# V-SNARE (NCU00242), Neurospora crassa

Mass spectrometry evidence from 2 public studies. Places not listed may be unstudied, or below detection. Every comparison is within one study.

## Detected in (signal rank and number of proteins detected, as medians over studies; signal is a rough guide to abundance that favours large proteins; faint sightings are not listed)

  conidia [rank 1500 of 3600 (1 study)]
  mycelium [rank 1800 of 3600 (1 study)]
  cultured cells [rank 2200 of 3600 (1 study)]